**Gga1 (ADP-ribosylation factor-binding protein GGA1) in Mus musculus [Q8R0H9]**

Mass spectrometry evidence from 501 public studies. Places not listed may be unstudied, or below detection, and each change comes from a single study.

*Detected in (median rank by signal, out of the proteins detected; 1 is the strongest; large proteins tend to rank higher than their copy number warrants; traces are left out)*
blood myeloid cells [no. 820 of 6000 (1 study)]
primary neurons [no. 1100 of 9200 (1 study)]
fetal liver HSPCs [no. 740 of 3800 (1 study)]
blood progenitor cells [no. 1300 of 8300 (1 study)]
kidney tubules [no. 1200 of 6100 (2 studies, 1100 to 1300)]
iKras PDAC cells [no. 1200 of 5100 (1 study)]
alveolar type 2 cells [no. 1100 of 3700 (1 study)]
E0771 cells [no. 1400 of 6000 (1 study)]
glomeruli [no. 1900 of 9700 (1 study)]
mini-oocytes [no. 1500 of 6000 (1 study)]
bone marrow-derived macrophages [no. 1500 of 6100 (9 studies, middle half 1400 to 1700)]
gonadal adipose tissue [no. 1500 of 6400 (1 study)]
cultured microglia [no. 1700 of 7000 (1 study)]
pancreas [no. 1700 of 7400 (2 studies, 1200 to 2200)]
gonadal white adipocytes [no. 1800 of 7600 (1 study)]
bone marrow [no. 1800 of 7600 (2 studies, 1500 to 2000)]
cortical neurons (Mus musculus with West Nile virus) [no. 1400 of 4800 (1 study)]
intestine [no. 1800 of 7600 (3 studies, 1500 to 2700)]
cardiac outflow tract [no. 1600 of 6200 (1 study)]
subcutaneous white adipose tissue [no. 1600 of 6100 (3 studies, 1600 to 2500)]
abscess interface (Mus musculus with Staphylococcus aureus) [no. 1000 of 2200 (1 study)]
bone marrow inflammatory monocytes [no. 1800 of 6700 (1 study)]
B16 cells [no. 1600 of 5600 (1 study)]
AML cells [no. 1600 of 5600 (1 study)]
midbrain [no. 1500 of 5100 (1 study)]
hypothalamus [no. 1700 of 6300 (5 studies, 980 to 3300)]
liver sinusoidal endothelial cells [no. 1800 of 6500 (1 study)]
peritoneal macrophages [no. 1900 of 6800 (1 study)]
striatum [no. 1700 of 5700 (7 studies, 1100 to 2100)]
distal colon [no. 1800 of 6000 (1 study)]
CGR8 cells [no. 1800 of 6000 (1 study)]
reticulocytes [no. 1200 of 2500 (1 study)]
epididymal white adipose tissue [no. 1700 of 5500 (4 studies, 1300 to 2100)]
lung neutrophils [no. 1500 of 4000 (2 studies)]
cortex [no. 1700 of 5400 (2 studies, 1200 to 2200)]
ML-1 cells [no. 2000 of 7000 (1 study)]
osteoclasts [no. 1400 of 3400 (1 study)]
preosteoclasts [no. 1800 of 5600 (1 study)]
large intestine [no. 2000 of 7300 (1 study)]
prefrontal cortex [no. 1800 of 5600 (4 studies, 1500 to 2700)]
lung adenocarcinoma cells [no. 1800 of 5500 (1 study)]
neocortex [no. 1700 of 5100 (1 study)]
cortical neurons [no. 1700 of 5200 (8 studies, middle half 1600 to 2200)]
proximal colon [no. 1900 of 5900 (1 study)]
mast cells [no. 2000 of 6600 (1 study)]
B cells [no. 2000 of 6800 (2 studies, 1400 to 2600)]
embryonic cerebral cortex [no. 1900 of 6200 (2 studies, 1800 to 2100)]
quadriceps muscle [no. 1600 of 4200 (2 studies, 1300 to 1900)]
hippocampal neurons [no. 2100 of 7300 (2 studies, 2100 to 2200)]
olfactory bulb [no. 1800 of 5200 (2 studies, 1700 to 1900)]
Neuro-2a cells [no. 2100 of 6900 (3 studies, 2000 to 2800)]
kidney abscess (Mus musculus with Staphylococcus aureus) [no. 1100 of 2100 (1 study)]
ileum [no. 2000 of 6100 (1 study)]
submandibular gland [no. 1600 of 3900 (1 study)]
pancreatic epithelial cells [no. 1900 of 5400 (1 study)]
sublingual gland [no. 1600 of 3900 (1 study)]
liver endothelial cells [no. 1700 of 4100 (1 study)]
synovial fluid cells [no. 1500 of 3100 (1 study)]
podocytes [no. 2200 of 7400 (1 study)]
pluripotent stem cells [no. 2200 of 7000 (1 study)]
bone marrow neutrophils [no. 1700 of 4000 (3 studies, 1000 to 2400)]
B16-F10 cells [no. 2300 of 7400 (1 study)]
visceral adipose tissue [no. 2100 of 6300 (2 studies, 1500 to 2700)]
microglia [no. 2100 of 6100 (8 studies, middle half 1900 to 2800)]
Hoxb8-derived macrophages [no. 1900 of 5100 (2 studies, 1700 to 2100)]
pancreatic islets [no. 2200 of 7200 (4 studies, 1800 to 2600)]
immortalized bone marrow-derived macrophages [no. 1800 of 4400 (5 studies, 1100 to 2600)]
Hoxb8-derived neutrophils [no. 1700 of 3900 (1 study)]
macrophages [no. 2000 of 5500 (2 studies, 1700 to 2300)]
NIH-3T3 cells [no. 2000 of 5700 (5 studies, 1900 to 2600)]
subcutaneous adipose tissue [no. 2100 of 6200 (2 studies, 1500 to 2800)]
forepaw [no. 1600 of 3500 (1 study)]
forebrain [no. 2400 of 7600 (1 study)]
heart left ventricle [no. 1900 of 4600 (4 studies, 1400 to 3300)]
glomerulus [no. 2100 of 6100 (3 studies, 1600 to 2600)]
muscle [no. 1600 of 3500 (1 study)]
C2C12 cells [no. 2200 of 6100 (2 studies, 1400 to 2900)]
granulosa cells [no. 1600 of 3200 (1 study)]
lineage-negative bone marrow cells [no. 1800 of 4000 (1 study)]
brain [no. 2100 of 5800 (35 studies, middle half 1700 to 2600)]
nucleus accumbens [no. 2100 of 5400 (1 study)]
kidney cortex [no. 1200 of 1800 (1 study)]
spinal cord macrophages [no. 2600 of 8400 (1 study)]
adipose tissue [no. 2300 of 6500 (1 study)]
frontal cortex [no. 2100 of 5400 (2 studies, 1900 to 2200)]
RAW264.7 cells [no. 2000 of 5100 (4 studies, 1900 to 3500)]
stomach [no. 2500 of 7700 (3 studies, 1800 to 2800)]
natural killer cells [no. 1900 of 4600 (2 studies, 1600 to 2300)]
tenocytes [no. 2300 of 6200 (1 study)]
small intestine [no. 2200 of 6000 (2 studies, 1700 to 2800)]
lung [no. 2300 of 6000 (16 studies, middle half 1900 to 2600)]
cerebral cortex [no. 2400 of 6500 (10 studies, middle half 1900 to 2700)]
colon [no. 2300 of 6100 (6 studies, 1300 to 3300)]
pancreatic cancer cells [no. 2500 of 7100 (1 study)]
lens fiber cells [no. 1400 of 2300 (1 study)]
bone marrow monocytes [no. 1900 of 4100 (1 study)]
back skin [no. 1800 of 3600 (1 study)]
ovary [no. 2500 of 6900 (2 studies, 1800 to 3200)]
astrocytes [no. 2500 of 6800 (2 studies, 2300 to 2700)]
fibroblasts [no. 2400 of 6400 (2 studies, 2400 to 2500)]
neuroblastoma tumor [no. 2700 of 8200 (2 studies, 2600 to 2900)]
splenic red pulp macrophages [no. 2400 of 6400 (1 study)]
blood plasma [no. 1500 of 2400 (1 study)]
spinal cord stem cell cultures [no. 2100 of 4900 (1 study)]
peripheral nerve [no. 1700 of 2900 (1 study)]
γδT17 cells [no. 2400 of 6100 (1 study)]
Th2 cells [no. 2600 of 7200 (2 studies, 2200 to 3100)]
activated B cells [no. 2700 of 7800 (2 studies, 2500 to 3000)]
hippocampus [no. 2200 of 4900 (29 studies, middle half 1800 to 2600)]
rectus femoris muscle [no. 1600 of 2700 (1 study)]
cytotoxic T cells [no. 2500 of 6600 (5 studies, 2000 to 2800)]
J774A.1 cells [no. 2400 of 5900 (1 study)]
thalamus [no. 2900 of 8800 (1 study)]
leukemia stem cells [no. 2400 of 6100 (2 studies, 1500 to 3400)]
brown adipose tissue [no. 2400 of 6000 (5 studies, 200 to 3200)]
spleen [no. 2500 of 6600 (11 studies, middle half 1500 to 2700)]
diaphragm [no. 2500 of 6100 (1 study)]
peritoneal exudate cells [no. 2200 of 4700 (1 study)]
thymus [no. 2800 of 7800 (3 studies, 2100 to 3400)]
embryo head [no. 2700 of 7400 (1 study)]
lens [no. 1800 of 3100 (2 studies, 1600 to 1900)]
round spermatids [no. 2500 of 6100 (2 studies, 2200 to 2700)]
paw skin [no. 2700 of 6900 (2 studies, 2600 to 2700)]
embryonic fibroblasts [no. 2600 of 6400 (19 studies, middle half 2200 to 3200)]
LLC cells [no. 2400 of 5500 (1 study)]
CD8+ T cells [no. 2600 of 6700 (12 studies, middle half 2000 to 2900)]
IMG microglial cells [no. 2800 of 7700 (2 studies, 2800 to 2900)]
lung fibroblasts [no. 2700 of 7100 (1 study)]
small cell lung cancer cells [no. 2500 of 5700 (1 study)]
muscle-tendon junction [no. 1900 of 3400 (1 study)]
RAW264.7 cells (Mus musculus with Streptococcus suis) [no. 1800 of 2800 (1 study)]
alveolar macrophages [no. 2100 of 4000 (1 study)]
spermatogonia [no. 2800 of 7300 (1 study)]
heart [no. 2300 of 4800 (18 studies, middle half 1800 to 2600)]
BMA3.1A7 cells [no. 2500 of 5500 (1 study)]
blood basophils [no. 2000 of 3700 (1 study)]
GT1-7 cells [no. 2100 of 3700 (1 study)]
soleus muscle [no. 2300 of 4800 (5 studies, 1700 to 2700)]
cerebellum [no. 2600 of 6000 (7 studies, 1600 to 4200)]
MutuDC cells [no. 2700 of 6400 (1 study)]
dentate gyrus [no. 2300 of 4700 (1 study)]
kidney [no. 2600 of 5900 (17 studies, middle half 2100 to 2900)]
cortical cultures [no. 2200 of 4200 (1 study)]
left ventricle [no. 2400 of 4900 (4 studies, 2300 to 3000)]
retina [no. 2600 of 5800 (7 studies, 2500 to 2900)]
NCU10K cells [no. 2100 of 3600 (1 study)]
cortical thymic epithelial cells [no. 1900 of 2900 (1 study)]
circle of Willis [no. 2200 of 4000 (1 study)]
femur [no. 2700 of 6200 (1 study)]
mIMCD-3 cells [no. 2500 of 5100 (2 studies, 1900 to 3000)]
bEnd.3 cells [no. 2500 of 5300 (2 studies, 2300 to 2800)]
bone marrow-derived dendritic cells [no. 2000 of 3200 (1 study)]
pelvis [no. 2700 of 6100 (1 study)]
BV-2 cells [no. 2700 of 6100 (4 studies, 1200 to 3000)]
C2C12 myotubes [no. 2600 of 5400 (2 studies, 1300 to 3900)]
colon epithelial cells [no. 2700 of 5800 (4 studies, 2200 to 3000)]
Hoxb8 progenitor cells [no. 2400 of 4800 (1 study)]
immortalized macrophages [no. 2500 of 4900 (1 study)]
lymph node fibroblastic reticular cells [no. 1800 of 2800 (1 study)]
CD4+ T cells [no. 3000 of 7100 (7 studies, 2500 to 3900)]
CLU177 cells [no. 2300 of 4100 (1 study)]
bone marrow-derived dendritic cells (Mus musculus with Murine coronavirus) [no. 1800 of 2600 (1 study)]
right ventricle [no. 2500 of 4900 (3 studies, 2300 to 3000)]
cortical cultures (Mus musculus with Human alphaherpesvirus 1) [no. 2300 of 4100 (1 study)]
liver [no. 2700 of 5600 (55 studies, middle half 2300 to 3000)]
glomerular endothelial cells [no. 2300 of 4000 (1 study)]
lung tumor [no. 2700 of 5500 (1 study)]
activated splenocytes [no. 2600 of 5000 (1 study)]
skeletal muscle [no. 2400 of 4200 (6 studies, 1700 to 3300)]
testis [no. 3000 of 6600 (6 studies, 2200 to 5800)]
spleen T cells [no. 2100 of 3300 (1 study)]
peritoneal mast cells [no. 2500 of 4700 (1 study)]
cultured hippocampal neurons [no. 2500 of 4400 (1 study)]
MIN6 cells [no. 3400 of 8300 (1 study)]
intestinal epithelial cells [no. 3200 of 7300 (1 study)]
embryonic stem cells [no. 2900 of 6100 (11 studies, middle half 2700 to 3800)]
forearm bone [no. 3000 of 6400 (1 study)]
brain endothelial cells [no. 2400 of 4300 (5 studies, 1200 to 3900)]
spinal cord [no. 2200 of 3500 (3 studies, 2200 to 2500)]
muscle stem cells [no. 2900 of 5900 (2 studies, 2800 to 3000)]
left atrium [no. 2800 of 5300 (2 studies, 2700 to 2800)]
marginal zone B cells [no. 2700 of 4900 (1 study)]
sciatic nerve [no. 2800 of 5500 (6 studies, 1500 to 3400)]
MEF cells [no. 2700 of 5100 (1 study)]
splenic marginal zone B cells [no. 2700 of 4900 (1 study)]
lymph node T cells [no. 3200 of 7000 (1 study)]
T cells [no. 3000 of 6100 (3 studies, 2200 to 3300)]
blastocyst [no. 2600 of 4400 (3 studies, 2500 to 3300)]
pancreatic cancer organoids [no. 2700 of 5100 (1 study)]
kidney medullary cells [no. 2500 of 4200 (1 study)]
mixed forebrain culture [no. 2200 of 3300 (1 study)]
ventral tegmental area [no. 2200 of 3200 (1 study)]
gastrocnemius muscle [no. 2500 of 4100 (3 studies, 2100 to 3100)]
primary hepatocytes [no. 2700 of 4900 (2 studies, 2300 to 3200)]
hepatoma cells [no. 3600 of 8600 (1 study)]
MH22a cells [no. 3100 of 6300 (1 study)]
dorsal root ganglion [no. 3700 of 8800 (2 studies)]
calvarial osteoblasts [no. 2700 of 4800 (1 study)]
right atrium [no. 2900 of 5500 (2 studies, 2900 to 3000)]
intestinal crypts [no. 2500 of 4100 (1 study)]
hematopoietic progenitor cells [no. 3200 of 6600 (1 study)]
neural retina [no. 3200 of 6200 (2 studies, 2900 to 3500)]
kidney glomerulus [no. 3800 of 8800 (1 study)]
Hepa 1-6 cells [no. 3200 of 6100 (2 studies, 3000 to 3500)]
cortico-hippocampal neurons [no. 2600 of 3800 (1 study)]
T-cell blasts [no. 2700 of 4100 (1 study)]
posterior presomitic mesoderm [no. 3600 of 7400 (1 study)]
anterior presomitic mesoderm [no. 3600 of 7500 (1 study)]
hippocampal CA pyramidal cell layer [no. 2600 of 3800 (1 study)]
AML12 cells [no. 2700 of 4100 (3 studies, 2500 to 2800)]
corpus callosum [no. 3000 of 5100 (2 studies, 2600 to 3500)]
spermatocytes [no. 3600 of 7000 (1 study)]
embryo [no. 3200 of 5400 (2 studies, 3000 to 3400)]
skin fibroblasts [no. 3200 of 5400 (1 study)]
Paneth cells (Mus musculus with Salmonella enterica) [no. 2900 of 4600 (1 study)]
gastric epithelial cells [no. 2900 of 4400 (1 study)]
naive CD4+ T cells [no. 2900 of 4500 (1 study)]
Paneth cells [no. 3000 of 4600 (1 study)]
calvaria [no. 3000 of 4600 (1 study)]
head [no. 3400 of 5800 (1 study)]
LM3 cells [no. 3400 of 5800 (1 study)]
cancer-associated fibroblasts [no. 3300 of 5500 (1 study)]
somites [no. 3900 of 7500 (1 study)]
small intestine epithelium [no. 3200 of 4900 (1 study)]
preCFU-E bone marrow progenitors [no. 3000 of 4400 (1 study)]
spleen B cells [no. 3500 of 5900 (2 studies, 3400 to 3600)]
retinal progenitor cells [no. 3100 of 4700 (1 study)]
hepatocytes [no. 3700 of 6600 (3 studies, 2000 to 3800)]
thoracic aorta [no. 4100 of 7900 (1 study)]
NSC-34 cells [no. 3700 of 6300 (1 study)]
spinal cord neural stem cells [no. 3400 of 5400 (1 study)]
gastruloids [no. 3700 of 5500 (1 study)]
cortical astrocytes [no. 4000 of 6500 (1 study)]
Ba/F3 cells [no. 3800 of 5700 (1 study)]
N9 microglia [no. 4000 of 6300 (1 study)]
colon epithelium (Mus musculus with Citrobacter rodentium) [no. 4000 of 6300 (1 study)]

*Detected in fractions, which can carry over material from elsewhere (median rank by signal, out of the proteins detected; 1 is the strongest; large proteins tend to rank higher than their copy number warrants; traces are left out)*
gonadal white adipocytes, culture medium [no. 1100 of 6900 (1 study)]
striatum, synaptosomes [no. 1200 of 7800 (1 study)]
bone marrow, cytoplasm [no. 1400 of 7300 (1 study)]
cortical neuron neurites, neurites [no. 1300 of 4500 (1 study)]
hippocampus, cytosol [no. 1900 of 7800 (1 study)]
cerebral cortex, cytosol [no. 2000 of 8200 (1 study)]
cortical neuron soma, soma [no. 1700 of 5800 (1 study)]
lung, nuclear extract [no. 2200 of 7400 (1 study)]
cerebral cortex, synaptoneurosomes [no. 2500 of 8600 (1 study)]
bone marrow, membranes [no. 2600 of 8900 (1 study)]

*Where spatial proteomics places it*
cytoplasm (UniProt gives Golgi and endosome membrane) [liver]

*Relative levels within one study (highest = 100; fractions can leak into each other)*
cultured microglia 100, BV-2 cells 46, microglia 34
fractions of neural stem cells: whole 100, cytosol 96, nucleus 27

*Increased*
blastocysts from C57BL/6J female x PWK/PhJ male mice, cultured in vitro from 8-cell embryos vs full-grown oocytes of C57BL/6J female mice; blastocyst vs full-grown oocyte: 4.3-fold (n=2)
epiblast-like cells differentiated for 48 h from mouse J1 embryonic stem cells vs naive mouse J1 embryonic stem cells cultured in 2i/LIF; epiblast-like cells (48 h differentiation) vs naive embryonic stem cells, both wild type: 1.9-fold (n=3)
neutrophils differentiated from mouse Hoxb8 cells for 4 days vs mouse Hoxb8 cell-derived progenitors, before differentiation; day 4 neutrophils vs day 0 progenitors, control cells: 1.9-fold (n=3)
kidney of adult mice; unilateral ureteral obstruction vs sham operation: quantified only in UUO (n=5)
mouse macrophages in culture; Neisseria OMVs (50 µg/mL, 24 h) vs PBS: 2.2-fold (n=3)

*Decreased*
primary B cells from mouse lymph nodes; activated vs naive: 2.1-fold (n=3)
B cells purified from lymph nodes of adult C57BL/6 mice; anti-CD40 (40 h) vs naive: 2.1-fold (n=3)
B cells purified from lymph nodes of adult C57BL/6 mice; anti-CD40 + IL-4 (40 h) vs naive: 2.8-fold (n=3)
B cells purified from lymph nodes of adult C57BL/6 mice; anti-IgM (40 h) vs naive: 3.1-fold (n=3)
B cells purified from lymph nodes of adult C57BL/6 mice; anti-IgM + anti-CD40 (40 h) vs naive: 3.6-fold (n=3); this study has 2 more such comparisons
C2C12 mouse myotubes; sorafenib vs DMSO: 2.4-fold (n=3)
CD8+ T cells from wild-type mice; CD3/CD28 stimulation for 48 h vs not stimulated, Foxk1 knockout: 1.6-fold (n=4)
mouse embryonic fibroblasts and early iPSC colonies during reprogramming with Yamanaka factors; CYLD-deficient vs wild-type, day 3 of reprogramming: 2.6-fold (n=3)
mouse embryonic fibroblasts and early iPSC colonies during reprogramming with Yamanaka factors; CYLD-deficient vs wild-type, day 4 of reprogramming: 2.2-fold (n=3)
mouse E14Tg2a embryonic stem cells; 2iL to serum/LIF for 3 days vs 2iL: 1.6-fold (n=3)
mouse E14Tg2a embryonic stem cells; 2iL to serum/LIF for 7 days vs 2iL: 1.5-fold (n=3)
sorted Lin-Sca1+c-Kit+ hematopoietic stem and progenitor cells from E16.5 fetal liver of mice; Becn1 knockout vs wild type, E16.5: 8.2-fold (n=3)
oocytes isolated from mouse ovaries; postnatal day 10 vs day 5: 1.8-fold (n=6)
testis of 21-month-old male C57BL/6J mice; young plasma sEV injection vs PBS injection: 1.6-fold (n=4)

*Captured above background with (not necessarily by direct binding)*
streptavidin pull-downs from brainstem of adult mice; TH-Cre;Rosa26-TurboID biotinylated-protein pull-down vs wild-type without TurboID: 2-fold (n=3)
streptavidin pull-downs from mouse MuTuDC dendritic cells expressing TurboID-IRAP; biotin added vs no biotin, after yeast cell uptake: quantified only in with biotin (n=4)

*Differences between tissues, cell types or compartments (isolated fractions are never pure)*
extracellular vesicles from mouse 4T1 breast cancer cells; MoVes vs large EVs: 1.8-fold lower (n=3)
Mus musculus; kidney vs brain: 2.1-fold lower (n=2)
Mus musculus nuclear extract; kidney vs liver, ZT4: 1.7-fold higher (n=3)
Mus musculus nuclear extract; kidney vs liver, ZT7: 2.2-fold higher (n=3)
Mus musculus; liver vs brain: 1.9-fold lower (n=2)
Mus musculus; liver vs brain: 1.5-fold lower (n=2)
Mus musculus nuclear extract; lung vs liver, ZT7: 1.8-fold higher (n=3)
Mus musculus; mesangial cells vs endothelial cells: 2.2-fold lower (n=5)
mouse neural stem cells; nucleus vs whole cell input: 3.7-fold lower (n=4)
mouse neural stem cells; nucleus vs cytosol: 3.5-fold lower (n=4)
Mus musculus; pDC vs cDC1: 1.6-fold lower (n=4)
Mus musculus; podocytes vs endothelial cells: 2.6-fold lower (n=5)